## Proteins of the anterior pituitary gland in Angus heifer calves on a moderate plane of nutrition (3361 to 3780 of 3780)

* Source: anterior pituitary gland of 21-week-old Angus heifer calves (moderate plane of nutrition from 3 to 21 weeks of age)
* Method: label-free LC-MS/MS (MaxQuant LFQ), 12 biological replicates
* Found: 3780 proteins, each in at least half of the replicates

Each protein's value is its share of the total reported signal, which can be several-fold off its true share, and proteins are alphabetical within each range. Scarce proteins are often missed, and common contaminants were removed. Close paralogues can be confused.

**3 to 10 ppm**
AAAS (Achalasia, adrenocortical insufficiency, alacrimia (Allgrove, triple-A)) [Q0VC02]; ABCF2 (ATP-binding cassette sub-family F member 2) [Q2KJA2]; ACACA (Acetyl-CoA carboxylase 1) [Q9TTS3]; ACAP2 (Uncharacterized protein) [F1MZ03]; ACP6 (Lysophosphatidic acid phosphatase type 6) [A6H757]; ACSS1 (Acetyl-coenzyme A synthetase) [F1MQX0]; ADGRE5 (Adhesion G protein-coupled receptor E5) [Q8SQA4]; AGFG2 (Uncharacterized protein) [F1MS35]; AGPS (Alkylglycerone-phosphate synthase) [E1BPV2]; AK4 (Adenylate kinase 4, mitochondrial) [Q0VCP1]; ALDH4A1 (Delta-1-pyrroline-5-carboxylate dehydrogenase, mitochondrial) [A7YWE4]; AMPD3 (AMP deaminase) [E1BA23]; AMY2B (Alpha-amylase) [F1MJQ3]; ANGPT1 (Angiopoietin-1) [O18920]; ANKLE2 (Uncharacterized protein) [E1BFD1]; ANO6 (Anoctamin) [F1MFY7]; APBB1 (Amyloid beta (A4) protein-binding, family B, member 1 (Fe65)) [Q17QV1]; ARHGAP35 (Uncharacterized protein) [E1B801]; ARHGAP5 (Uncharacterized protein) [E1BM23]; ARL2BP (ADP-ribosylation factor-like protein 2-binding protein) [Q32PC9]; ARMCX1 (Armadillo repeat containing, X-linked 1) [Q17QN5]; ARMCX2 (Armadillo repeat containing, X-linked 2) [Q1RMT5]; ASCC2 (Uncharacterized protein) [F1MNT9]; ATRX (Uncharacterized protein) [F1MQ85]; AVL9 (Uncharacterized protein) [F1N025].
B4GALNT3 (Beta-1,4-N-acetylgalactosaminyltransferase) [F1N0M7]; BAIAP3 (Uncharacterized protein) [F1MNU6]; BBS5 (BBS5 protein) [A6QLF9]; BBS7 (Uncharacterized protein) [F1MB52]; BOLA (Ig-like domain-containing protein) [F1MWX3]; BOLA1 (BolA-like protein 1) [Q3T138]; BPHL (Uncharacterized protein) [F1MFG7]; BRD8 (Uncharacterized protein) [E1BDQ2]; BTD (Biotinidase) [A6QQ07]; C1QB (Complement C1q subcomponent subunit B) [Q2KIV9]; C5H12ORF11 (Chromosome 12 open reading frame 11 ortholog) [Q2KIB1]; C8A (Uncharacterized protein) [F1MX87]; C8B (Uncharacterized protein) [F1N102]; C8G (C8G protein) [A8YXZ2]; CAB39L (Uncharacterized protein) [F1MMV6]; CAMSAP3 (Uncharacterized protein) [E1BPZ9]; CASP9 (Uncharacterized protein) [E1BNU2]; CCS (Uncharacterized protein) [E1BE86]; CD248 (Uncharacterized protein) [E1BC38]; CD2BP2 (CD2BP2 protein) [A4IFR1]; CD46 (Membrane cofactor protein) [Q6VE48]; CD47 (Leukocyte surface antigen CD47) [Q9N0K1]; CD74 (CD74 molecule, major histocompatibility complex, class II invariant chain) [Q29630]; CD82 (Tetraspanin) [A5D7E6]; CDH11 (Cadherin 11, type 2, OB-cadherin (Osteoblast)) [A2VDQ6].
CECR5 (Haloacid dehalogenase-like hydrolase domain-containing 5) [F1N6K5]; CERS2 (Ceramide synthase 2) [Q3ZBF8]; CFAP36 (Cilia- and flagella-associated protein 36) [Q3ZC62]; CGN (Uncharacterized protein) [F1MYN2]; CHMP1A (Chromatin modifying protein 1A) [Q32KR9]; CHMP6 (Chromatin modifying protein 6) [Q148L0]; CIAO1 (Probable cytosolic iron-sulfur protein assembly protein CIAO1) [Q32PJ6]; CLIC6 (Chloride intracellular channel protein) [E1BAI4]; CMPK2 (Uncharacterized protein) [F1N2W6]; COA6 (Cytochrome c oxidase assembly factor 6 homolog) [Q2M2S5]; COL4A6 (Uncharacterized protein) [F1MJY9]; COMMD4 (COMM domain-containing protein 4) [Q5E9V6]; COMMD5 (COMM domain-containing protein 5) [Q5E9K1]; COMMD7 (COMM domain-containing protein 7) [Q3MHX1]; COMTD1 (COMTD1 protein) [A4IFU3]; COPS7B (COP9 signalosome complex subunit 7b) [Q2KI56]; COQ5 (2-methoxy-6-polyprenyl-1,4-benzoquinol methylase, mitochondrial) [Q0P5A2]; COX15 (Heme A synthase COX15) [Q08DG6]; CPM (CPM protein) [A7MBD9]; CPT1A (Uncharacterized protein) [E1BKY3]; CPT1B (Carnitine O-palmitoyltransferase 1, muscle isoform) [Q58DK1]; CRNKL1 (Uncharacterized protein) [F1MZT2]; CRPPA (D-ribitol-5-phosphate cytidylyltransferase) [E1BCH6]; CRTC1 (Uncharacterized protein) [F1MQ51]; CSDA (CSDA protein) [A5D7Q4].
CSNK1D (Casein kinase I isoform delta) [P35508]; CTSH (Pro-cathepsin H) [Q3T0I2]; CXADR (Coxsackievirus and adenovirus receptor homolog) [Q8WMV3]; CYFIP2 (Uncharacterized protein) [F1MX60]; CYGB (Globin F) [E1BMU2]; DCAKD (Dephospho-CoA kinase domain-containing protein) [Q3ZBS0]; DDHD2 (Uncharacterized protein) [F1MSS2]; DHFR (Dihydrofolate reductase) [P00376]; DHRS12 (Dehydrogenase/reductase SDR family member 12) [A6QP05]; DHTKD1 (Uncharacterized protein) [E1BFI2]; DHX36 (ATP-dependent DNA/RNA helicase DHX36) [Q05B79]; DLG3 (Uncharacterized protein) [E1BLW4]; DMAC2L (ATP synthase subunit s, mitochondrial) [P22027]; DNAJB12 (DnaJ homolog subfamily B member 12) [Q58DR2]; DNAJC6 (Auxilin) [Q27974]; DPF2 (D4, zinc and double PHD fingers family 2) [A6QQS0]; DPP6 (A-type potassium channel modulatory protein DPP6) [P42659]; DYM (Uncharacterized protein) [E1BE17]; E1BJ08 (Glutathione-dependent dehydroascorbate reductase); E1BJ42 (Uncharacterized protein); EBAG9 (Receptor-binding cancer antigen expressed on SiSo cells) [Q0P578]; ECI2 (Uncharacterized protein) [F1MWY9]; EIF4E2 (Eukaryotic translation initiation factor 4E family member 2) [Q0II31]; ELAVL4 (ELAV-like protein) [A2VDK5]; ELMO1 (Uncharacterized protein) [F1MQH0].
ELMO3 (Engulfment and cell motility protein 3) [A6QR40]; ENY2 (Transcription and mRNA export factor ENY2) [Q3ZBJ0]; EP300 (Uncharacterized protein) [E1B8D6]; EPB41L5 (Band 4.1-like protein 5) [Q58CU2]; ERC1 (Uncharacterized protein) [E1BPW2]; ESRP1 (Uncharacterized protein) [F1MVN3]; EXOSC4 (Exosome complex component RRP41) [Q7YRA3]; EXOSC5 (Uncharacterized protein) [E1BAG2]; EXOSC7 (Uncharacterized protein) [E1BEW6]; F13A1 (Coagulation factor XIII A chain) [F1MW44]; FABP3 (Fatty acid-binding protein, heart) [P10790]; FAM136A (Protein FAM136A) [Q2HJI3]; FAM20C (Uncharacterized protein) [F1MXQ3]; FAM50A (Uncharacterized protein) [E1BDX9]; FBXO6 (F-box only protein 6) [Q3SX24]; FCER1G (High affinity immunoglobulin epsilon receptor subunit gamma) [Q9BDR7]; FPGT (Uncharacterized protein) [E1B9U5]; FST (Follistatin) [P50291]; FXN (Frataxin, mitochondrial) [Q05B87]; G3MYP7 (Uncharacterized protein); G3N0N8 (Uncharacterized protein); GALNT10 (Polypeptide N-acetylgalactosaminyltransferase) [F1N554]; GAS6 (Uncharacterized protein) [F1MZ40]; GBA2 (Non-lysosomal glucosylceramidase) [F1MND2]; GHDC (Uncharacterized protein) [F1MRP0].
GID8 (Glucose-induced degradation protein 8 homolog) [Q32L52]; GIGYF2 (GIGYF2 protein) [A7MB14]; GMFG (Glia maturation factor gamma) [Q56JZ9]; GNAI1 (Guanine nucleotide-binding protein G(i) subunit alpha-1) [P63097]; GPA33 (Uncharacterized protein) [F1MHQ1]; GPKOW (Uncharacterized protein) [E1BN14]; GPR107 (Uncharacterized protein) [F1MT29]; GPR108 (Protein GPR108) [Q148L1]; GPR180 (Uncharacterized protein) [F1N5D2]; GPR89 (Golgi pH regulator) [Q5BIM9]; GSTT3 (Glutathione S-transferase, theta 3) [Q0VCS8]; GTF3C5 (Uncharacterized protein) [F1MYY8]; GTPBP4 (Nucleolar GTP-binding protein 1) [F1MYW4]; GUCY1B1 (Guanylate cyclase soluble subunit beta-1) [P16068]; GUSB (Beta-glucuronidase) [A3KMY8]; GXYLT1 (Uncharacterized protein) [E1BHD8]; HAT1 (Histone acetyltransferase 1) [Q58DR1]; HDAC4 (Histone deacetylase) [F1MYR0]; HERC6 (Uncharacterized protein) [F1N7C1]; HEXIM1 (Protein HEXIM1) [Q0X0C4]; HIGD2A (HIG1 domain family, member 2A) [Q05AT5]; HMBS (Porphobilinogen deaminase) [Q2KIN5]; HNMT (Histamine N-methyltransferase) [Q58DV7]; HSPA14 (Heat shock 70 kDa protein 14) [Q2YDD0]; HTT (Uncharacterized protein) [E1B8E7].
IFI44 (Uncharacterized protein) [G3X7Y0]; IFI44L (Uncharacterized protein) [E1BF69]; INTS1 (Uncharacterized protein) [E1B8S1]; IPO11 (Uncharacterized protein) [E1BEW3]; ITGA8 (Uncharacterized protein) [E1BNM2]; KANK2 (KN motif and ankyrin repeat domain-containing protein 2) [Q1LZH7]; KHK (Uncharacterized protein) [F1N4P4]; KIAA1698 (Integrator complex subunit 5) [A1L552]; KIAA2013 (Uncharacterized protein KIAA2013 homolog) [Q2KHV9]; KIDINS220 (Uncharacterized protein) [E1BMF4]; KPNA3 (Importin subunit alpha) [F1MIZ9]; KYNU (Kynureninase) [F1MCH2]; LAMC2 (Uncharacterized protein) [E1B7Q3]; LBP (Lipopolysaccharide-binding protein) [Q2TBI0]; LCLAT1 (Uncharacterized protein) [F1MLV6]; LCMT1 (Leucine carboxyl methyltransferase 1) [Q3T0H0]; LCN2 (Uncharacterized protein) [E1B6Z6]; LMF1 (Lipase maturation factor 1) [Q0P5C0]; LMOD1 (LMOD1 protein) [A4IFK3]; LOC507443 (Threonine aldolase 1) [F1MVX8]; LRRFIP2 (Leucine-rich repeat flightless-interacting protein 2) [Q2T9W6]; LSM12 (Protein LSM12) [Q0VCF9]; LSS (Lanosterol synthase) [P84466]; LYSMD2 (LysM and putative peptidoglycan-binding domain-containing protein 2) [Q1JQA8]; MAP7D3 (Uncharacterized protein) [G3MZK6].
MBD1 (Methyl-CpG binding domain protein 1) [Q2KIY8]; MBD3 (Uncharacterized protein) [F1MCI5]; MCM7 (DNA replication licensing factor MCM7) [Q3ZBH9]; MGAT2 (Uncharacterized protein) [E1BB36]; MGST3 (Glutathione S-transferase 3, mitochondrial) [Q3T100]; MIOS (Uncharacterized protein) [E1B899]; MOXD1 (Uncharacterized protein) [E1B8M5]; MPDU1 (Mannose-P-dolichol utilization defect 1) [Q148D6]; MRPL1 (Large ribosomal subunit protein uL1m) [A6QPQ5]; MRPL13 (Large ribosomal subunit protein uL13m) [Q3SYS1]; MRPL19 (Large ribosomal subunit protein bL19m) [Q2HJI0]; MRPL20 (Large ribosomal subunit protein bL20m) [Q2TBR2]; MRPL3 (Large ribosomal subunit protein uL3m) [Q3ZBX6]; MRPL40 (Uncharacterized protein) [F1N1R3]; MRPL47 (Large ribosomal subunit protein uL29m) [Q08DT6]; MRPL50 (Large ribosomal subunit protein mL50) [Q2KI49]; MRPL9 (Large ribosomal subunit protein bL9m) [Q2TBK2]; MRPS16 (Small ribosomal subunit protein bS16m) [P82915]; MRPS18B (Small ribosomal subunit protein mS40) [P82918]; MRPS2 (Small ribosomal subunit protein uS2m) [P82923]; MRPS27 (Small ribosomal subunit protein mS27) [Q32PI8]; MSH3 (Uncharacterized protein) [F1MLH1]; MTFR1L (Mitochondrial fission regulator 1-like) [Q3ZBW7]; MTHFD1L (Monofunctional C1-tetrahydrofolate synthase, mitochondrial) [Q0VCR7]; MTHFS (5-formyltetrahydrofolate cyclo-ligase) [Q1RMT3].
MYL9 (Myosin regulatory light polypeptide 9) [Q1LZF9]; MYO1E (Uncharacterized protein) [F1MQ65]; NACAD (Uncharacterized protein) [F1MGI0]; NBEAL1 (Uncharacterized protein) [G3N3Y1]; NCBP3 (Uncharacterized protein) [E1BM89]; NCF2 (Neutrophil cytosol factor 2) [O77775]; NCOR2 (Uncharacterized protein) [G3X7K5]; NDUFB1 (NADH dehydrogenase [ubiquinone] 1 beta subcomplex subunit 1) [Q02378]; NEDD4 (Uncharacterized protein) [F1MJ10]; NFYC (Nuclear transcription factor Y subunit gamma) [Q5E9X1]; NIT1 (Deaminated glutathione amidase) [Q32LH4]; NKIRAS2 (NFKB inhibitor interacting Ras-like 2) [Q1JPF1]; NPTXR (Uncharacterized protein) [F1N1R9]; NRDC (Uncharacterized protein) [F1MXX5]; NT5C2 (Cytosolic purine 5'-nucleotidase) [O46411]; NT5C3B (5-nucleotidase) [F1MLB9]; NT5DC3 (Uncharacterized protein) [F1MYW0]; NUDCD3 (NudC domain containing 3) [Q24K01]; NUP50 (Uncharacterized protein) [F1MZD9]; OAF (Uncharacterized protein) [E1BLL9]; OGDHL (Uncharacterized protein) [F1MWG1]; P3H4 (Uncharacterized protein) [F1MC10]; PAAF1 (Proteasomal ATPase-associated factor 1) [Q148I1]; PAIP1 (PAIP1 protein) [A5PKG2]; PAK4 (Uncharacterized protein) [G5E5G9].
PAPOLA (Poly(A) polymerase alpha) [P25500]; PARP9 (Poly (ADP-ribose) polymerase family, member 9) [Q08DN9]; PBRM1 (Uncharacterized protein) [E1BNH8]; PCDHGA8 (PCDHGA8 protein) [A5PKJ8]; PCID2 (PCI domain-containing protein 2) [Q2TBN6]; PCIF1 (Uncharacterized protein) [F1MJ19]; PDK1 (Uncharacterized protein) [E1B8C5]; PDK2 (Uncharacterized protein) [F6Q200]; PDLIM3 (PDZ and LIM domain protein 3) [Q3SYZ8]; PDPK1 (Uncharacterized protein) [F1MQJ7]; PEX19 (Peroxisomal biogenesis factor 19) [Q3SZD1]; PI4KA (Phosphatidylinositol 4-kinase alpha) [O02811]; PI4KB (Phosphatidylinositol 4-kinase beta) [O02810]; PIGG (Uncharacterized protein) [F1N0Y2]; PIK3C3 (Uncharacterized protein) [F1MTL5]; PIN4 (Peptidyl-prolyl cis-trans isomerase NIMA-interacting 4) [A6QPY8]; PIP5K1C (Uncharacterized protein) [E1BP53]; PITX2 (Homeobox protein) [A5D7J4]; PKIA (cAMP-dependent protein kinase inhibitor alpha) [Q3SX13]; PKN2 (Uncharacterized protein) [F1MFK1]; PLCXD3 (PI-PLC X domain-containing protein 3) [A6QNU9]; PLEKHA6 (Uncharacterized protein) [E1BK42]; POLR2D (DNA-directed RNA polymerase II subunit RPB4) [Q1JQ91]; POLR2I (DNA-directed RNA polymerase II subunit RPB9) [Q32P73]; POLR2L (DNA-directed RNA polymerases I, II, and III subunit RPABC5) [Q32P78].
POMGNT2 (Protein O-linked-mannose beta-1,4-N-acetylglucosaminyltransferase 2) [Q5NDF2]; PPIF (Peptidyl-prolyl cis-trans isomerase F, mitochondrial) [P30404]; PPM1E (Uncharacterized protein) [F1N580]; PPM1L (Protein phosphatase 1L) [A5PJZ2]; PPP2R5C (PPP2R5C protein) [A4FV55]; PQBP1 (Polyglutamine-binding protein 1) [Q2HJC9]; PSMG3 (Proteasome assembly chaperone 3) [Q2NKS3]; PSMG4 (Uncharacterized protein) [F1MDD0]; PTBP2 (Uncharacterized protein) [F6Q0P6]; PTEN (Uncharacterized protein) [F1MDX9]; PTPN1 (Tyrosine-protein phosphatase non-receptor type) [A6QQN2]; PTRHD1 (Putative peptidyl-tRNA hydrolase PTRHD1) [Q3SZ85]; PUM1 (Uncharacterized protein) [E1BE82]; PVRL2 (Poliovirus receptor-related 2 (Herpesvirus entry mediator B)) [Q17QC7]; Q1LZF3 (UPF0449 protein C19orf25 homolog); QKI (KH domain-containing RNA-binding protein QKI) [Q5W9D7]; QPCTL (Glutaminyl-peptide cyclotransferase-like protein) [Q0V8G3]; RAB12 (Uncharacterized protein) [F1MKI2]; RAB24 (Uncharacterized protein) [E1B771]; RAB39B (Ras-related protein Rab-39B) [Q17QU4]; RBKS (Ribokinase) [E1BJH7]; RBM42 (RNA-binding protein 42) [Q0P5L0]; RBM4B (RNA binding motif protein 4B) [Q2KIV3]; RBPMS (Uncharacterized protein) [F1MAV3]; RDH14 (Retinol dehydrogenase 14) [Q17QW3].
RFX5 (Uncharacterized protein) [E1BGG6]; RIPK1 (Receptor (TNFRSF)-interacting serine-threonine kinase 1) [Q3SZK6]; RMDN3 (Regulator of microtubule dynamics protein 3) [Q1JQC5]; RMND1 (Uncharacterized protein) [F1MS81]; RNASE4 (Ribonuclease 4) [P15467]; ROCK1 (Rho-associated protein kinase) [F1MF50]; RPP30 (Ribonuclease P protein subunit p30) [Q3SZ21]; RPRD2 (Uncharacterized protein) [E1BK49]; RPS4Y1 (40S ribosomal protein S4) [A2VE06]; RRAS2 (RRAS2 protein) [A5PKL2]; RRS1 (Ribosome biogenesis regulatory protein homolog) [Q2KIH4]; RWDD4A (RWD domain containing 4A) [Q08DZ6]; SARAF (Store-operated calcium entry-associated regulatory factor) [Q08E24]; SARM1 (Uncharacterized protein) [E1BIR9]; SAT2 (Thialysine N-epsilon-acetyltransferase) [Q7PCJ8]; SDF2 (Stromal cell-derived factor 2) [Q3SZ45]; SEC14L4 (Uncharacterized protein) [F1N1R0]; SELENOI (Ethanolaminephosphotransferase 1) [Q17QM4]; SEPT4 (Septin 4) [Q3T008]; SERGEF (Secretion-regulating guanine nucleotide exchange factor) [Q3MHW0]; SERPINE2 (Uncharacterized protein) [F1MZX2]; SFT2D3 (Vesicle transport protein) [F1N0V9]; SGCD (Uncharacterized protein) [E1BPR7]; SH3KBP1 (Uncharacterized protein) [F1MVN9]; SHBG (SHBG protein) [A5PKC2].
SLC12A4 (Uncharacterized protein) [E1BCI8]; SLC25A40 (Mitochondrial glutathione transporter SLC25A40) [Q0VCH6]; SLC27A2 (Uncharacterized protein) [F1MQP2]; SLC4A1AP (Uncharacterized protein) [F1MR50]; SMAD2 (Mothers against decapentaplegic homolog 2) [Q1W668]; SMARCA1 (Uncharacterized protein) [F1N166]; SMPD1 (Sphingomyelin phosphodiesterase) [Q0VD19]; SMPD3 (Uncharacterized protein) [E1BFH4]; SMPD4 (Uncharacterized protein) [F1MBU2]; SNAPIN (SNARE-associated protein Snapin) [A4FUG0]; SORBS1 (Sorbin and SH3 domain containing 1) [Q0VCF1]; SOS1 (Uncharacterized protein) [F1N7C3]; SPAG1 (Uncharacterized protein) [E1BFI8]; SPG21 (Maspardin) [Q8MJJ1]; SPG7 (SPG7 protein) [A7E2Z6]; SPHK2 (Uncharacterized protein) [E1BJM1]; SPOCK1 (SPARC (osteonectin), cwcv and kazal like domains proteoglycan 1) [F1MVT9]; SPTBN2 (Spectrin beta chain) [E1BMN5]; SPTLC2 (SPTLC2 protein) [A5PKM3]; SRM (Uncharacterized protein) [E1BM12]; STING1 (Stimulator of interferon genes protein) [Q2KI99]; STK26 (Uncharacterized protein) [F1N5W5]; STK4 (Serine/threonine-protein kinase 4) [Q5E9L6]; STX1B (Syntaxin-1B) [P61267]; STX3 (Uncharacterized protein) [F1MDL3].
SUMF2 (Inactive C-alpha-formylglycine-generating enzyme 2) [Q58CP2]; SYMPK (Uncharacterized protein) [E1BJF6]; SYNJ2BP (Synaptojanin-2-binding protein) [Q3T0C9]; SYNPO2 (SYNPO2 protein) [A4IFK4]; SYTL1 (Uncharacterized protein) [E1BBK9]; TAOK1 (Uncharacterized protein) [E1BJ19]; TBC1D5 (Uncharacterized protein) [F1N3C5]; TBCC (Tubulin-specific chaperone C) [Q3SZE9]; TENM3 (Uncharacterized protein) [E1BMG7]; TGFB1I1 (Transforming growth factor beta-1-induced transcript 1 protein) [Q3MHZ4]; THOC1 (Uncharacterized protein) [F1MJV3]; THOC2 (Uncharacterized protein) [F1N153]; TIMM10 (Mitochondrial import inner membrane translocase subunit Tim10) [Q2NKR1]; TLDC1 (MTOR associated protein, eak-7 homolog) [F1MTK2]; TLE4 (Uncharacterized protein) [F1MWR6]; TMED3 (Transmembrane emp24 protein transport domain containing 3) [A2VDW4]; TMEM205 (Transmembrane protein 205) [Q32L10]; TMEM35A (Novel acetylcholine receptor chaperone) [Q5E9T5]; TMEM63C (Uncharacterized protein) [F1N285]; TMEM65 (Transmembrane protein 65) [Q0VCH8]; TOM1L1 (Uncharacterized protein) [F1MY58]; TOR1B (Uncharacterized protein) [F1MBM5]; TPBG (Uncharacterized protein) [G3MYT4]; TRAPPC1 (Trafficking protein particle complex subunit 1) [Q17QI1]; TRAPPC2 (Trafficking protein particle complex subunit 2) [Q3T0F2].
TRAPPC2L (Trafficking protein particle complex subunit 2-like protein) [A6H7F7]; TRMT5 (tRNA (guanine(37)-N(1))-methyltransferase) [Q3MHN8]; TSNARE1 (TSNARE1 protein) [A2VE76]; TSR2 (Pre-rRNA-processing protein TSR2 homolog) [Q3T090]; TTC19 (Uncharacterized protein) [F1MEM9]; TTC38 (Uncharacterized protein) [F1MMR5]; TTC9C (Tetratricopeptide repeat protein 9C) [A4IFF3]; TVP23B (Golgi apparatus membrane protein TVP23 homolog B) [Q29S14]; UBE2E3 (Ubiquitin-conjugating enzyme E2 E3) [Q2T9X7]; UBE2H (Ubiquitin-conjugating enzyme E2 H) [Q32LN1]; UBFD1 (Uncharacterized protein) [G3MZF7]; UBLCP1 (Ubiquitin-like domain-containing CTD phosphatase 1) [Q2KJD7]; UFSP2 (Uncharacterized protein) [E1BK69]; UNC119B (Uncharacterized protein) [E1BIZ3]; UPF3B (UPF3 regulator of nonsense transcripts homolog B (Yeast)) [Q2T9M5]; UQCC1 (Uncharacterized protein) [F6RX10]; USP11 (Ubiquitin specific protease 11) [A1L506]; USP12 (Ubiquitin carboxyl-terminal hydrolase 12) [A5D9H7]; USP35 (Uncharacterized protein) [E1BG52]; VEZF1 (VEZF1 protein) [A6QQ84]; VPS13A (Vacuolar protein sorting 13 homolog A) [F1MM35]; VPS41 (VPS41 protein) [A3KN15]; VPS50 (Uncharacterized protein) [F1ML08]; VTN (Vitronectin) [Q3ZBS7]; VWF (von Willebrand factor) [F1N0R5].
WDR33 (Uncharacterized protein) [E1BCT7]; WDR43 (Uncharacterized protein) [F1MCK7]; WDR45B (Uncharacterized protein) [F1MW27]; XPOT (Uncharacterized protein) [E1B8Q8]; YME1L1 (YME1L1 protein) [A6QR12]; YTHDF1 (Uncharacterized protein) [E1BAQ2]; YTHDF2 (YTH domain-containing family protein 2) [Q0VCZ3]; ZC3H15 (Zinc finger CCCH domain-containing protein 15) [Q1RMM1]; ZDHHC2 (Palmitoyltransferase) [G3MXF3]; ZNF259 (Zinc finger protein ZPR1) [Q2TBX0]; ZNF787 (Uncharacterized protein) [E1BGX5].

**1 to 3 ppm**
ANKH (Uncharacterized protein) [F1MAW1]; ANKHD1 (Uncharacterized protein) [E1B719]; ARHGAP24 (Uncharacterized protein) [F1MHI2]; CCDC134 (Uncharacterized protein) [E1BFW1]; COMMD9 (COMM domain-containing protein 9) [Q2TBN5]; DECR2 (2,4-dienoyl CoA reductase 2, peroxisomal) [Q3ZBW6]; DHRS13 (Dehydrogenase/reductase SDR family member 13) [Q17QU7]; EFHA1 (EFHA1 protein) [A4FV38]; ERO1B (Uncharacterized protein) [F1MW08]; HOOK2 (Uncharacterized protein) [E1BI15]; INPP5K (INPP5K protein) [A6QNM5]; IRF6 (Interferon regulatory factor 6) [Q08DD6]; ISCA2 (Iron-sulfur cluster assembly 2 homolog, mitochondrial) [Q2TBG7]; MAN2A1 (Alpha-mannosidase) [F1N7T2]; MGAT5 (Uncharacterized protein) [E1BMM2]; MRPL43 (Large ribosomal subunit protein mL43) [Q95KE5]; MRPS5 (Small ribosomal subunit protein uS5m) [Q2KID9]; NLGN3 (Uncharacterized protein) [Q08DF0]; NOSIP (Nitric oxide synthase-interacting protein) [Q3SWY5]; OXR1 (Oxidation resistance protein 1) [A5PKL1]; PNPLA8 (Uncharacterized protein) [E1BE78]; PPWD1 (Peptidylprolyl isomerase domain and WD repeat-containing protein 1) [Q29RZ2].
PRCC (Papillary renal cell carcinoma (Translocation-associated)) [Q1RML0]; PRKD2 (Serine/threonine-protein kinase) [F1MIA2]; RAB15 (Ras-related protein Rab-15) [Q1RMR4]; RAB30 (Ras-related protein Rab-30) [Q17QB7]; SIGMAR1 (Sigma non-opioid intracellular receptor 1) [Q58DH7]; SOAT1 (O-acyltransferase) [Q3T0N9]; SRC (Tyrosine-protein kinase) [E1BIM8]; STBD1 (Uncharacterized protein) [E1BAJ4]; SYN3 (Uncharacterized protein) [F1MCX8]; TRADD (Tumor necrosis factor receptor type 1-associated DEATH domain protein) [Q2KI74]; UBP1 (Uncharacterized protein) [E1BG95]; ZYG11B (ZYG11B protein) [A7MB67].